**Asp-Arg**

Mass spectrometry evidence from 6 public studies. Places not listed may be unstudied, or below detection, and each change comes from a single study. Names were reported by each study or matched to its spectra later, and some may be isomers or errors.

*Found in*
* jejunum lumen (Homo sapiens): 1 study
* intestinal lumen (Homo sapiens): 1 study
* stool (Homo sapiens): 1 study
* A549 cells (Homo sapiens): 1 study
* A549 cells (Homo sapiens with Rickettsia parkeri): 1 study
* urine (Homo sapiens): 1 study
* cecal contents (Mus musculus): 1 study
* cecal contents (Mus musculus with Eggerthella lenta): 1 study
* large intestine contents (Mus musculus): 1 study
* large intestine contents (Mus musculus with Eggerthella lenta): 1 study
* small intestine contents (Mus musculus): 1 study
* small intestine contents (Mus musculus with Eggerthella lenta): 1 study
* blood serum (Mus musculus): 1 study

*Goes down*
* colorectal cancer vs healthy controls — human feces — 2.3x (n=30)